Small-molecule content of resected human lung adenocarcinoma tissue

Tumour pieces were taken from patients having surgery for early-stage lung adenocarcinoma. None had received chemotherapy or radiotherapy before the operation. The frozen tissue was extracted in cold methanol, acetonitrile and water, and the polar metabolites were measured by hydrophilic-interaction liquid chromatography with high-resolution mass spectrometry in both ion polarities.

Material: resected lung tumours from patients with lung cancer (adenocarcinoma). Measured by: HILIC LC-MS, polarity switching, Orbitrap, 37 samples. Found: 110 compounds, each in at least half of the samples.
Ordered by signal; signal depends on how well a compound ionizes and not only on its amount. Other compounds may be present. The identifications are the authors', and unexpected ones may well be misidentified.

* Phosphocholine
* Creatine
* CAR 2:0
* Proline
* Betaine
* Lactic acid
* Glycerophosphocholine
* Hypoxanthine
* Taurine
* Creatinine
* CAR 4:0
* Arginine
* Citric acid
* Glutamic acid
* Phenylalanine
* Histidine
* Leucine
* Valine
* Malic acid
* Acetylcholine
* Inosine
* UDP-N-acetylglucosamine
* Isoleucine
* Guanine
* N-Acetylaspartic acid
* Tyrosine
* Adenosine
* CAR 16:0
* Methionine
* Palmitic acid
* Glutamine
* Threonine
* Tryptophan
* CAR 18:1
* Glycerol 3-phosphate
* myo-Inositol
* Aspartic acid
* CAR 18:0
* Pyroglutamic acid
* Guanosine
* Citrulline
* Adenine
* NAD+
* S-Adenosylhomocysteine
* Xanthine
* Succinic acid
* UMP
* Carbamoyl phosphate
* CAR 14:0
* Glycerophosphoethanolamine
* Kynurenine
* Fumaric acid
* 2-Hydroxyglutaric acid
* N-Acetylneuraminic acid
* GABA
* CAR 8:0
* Pantothenic acid
* N-Acetylglutamic acid
* Mannitol or Sorbitol
* S-Adenosylmethionine
* UDP-glucose
* beta-Alanine
* Glucose 6-phosphate
* Pentose phosphate
* Asparagine
* GMP
* Fructose 6-phosphate
* Deoxycytidine
* Uridine
* Serine
* IMP
* N-Acetylglucosamine
* Dihydroxyacetone phosphate
* 2-Phosphoglyceric acid or 3-Phosphoglyceric acid
* Ornithine
* 2-Hydroxybutyric acid
* UDP
* cis-Aconitic acid
* Cytosine
* Sedoheptulose 7-phosphate
* ATP
* Cytidine
* CAR 3:0;DC
* Alanyl-glutamine
* Glucose 1-phosphate
* Glyceric acid
* NADH
* Orotic acid
* N-Acetylaspartylglutamic acid
* Glycine
* Ribitol
* Succinyladenosine
* GDP-glucose
* Argininosuccinic acid
* Fructose 1,6-bisphosphate
* CMP
* Phosphoenolpyruvic acid
* Homocitrulline
* 6-Phosphogluconic acid
* Glycerol
* Hypotaurine
* cAMP
* NADP+
* GDP-fucose
* Glyceraldehyde 3-phosphate
* Dihydroorotic acid
* 2-Succinylcysteine
* Homocysteine
* Glycylglycine
* N-Carbamoylaspartic acid

Carnitine accounts for almost all of the summed signal. Phosphocholine, creatine, acetylcarnitine, proline and betaine come next. Betaine and proline are osmolytes and creatine is an energy buffer. Peak areas depend strongly on how well each compound ionises, so ranks between different metabolites are only a rough guide to amount, and the tumour pieces also contain stroma and blood.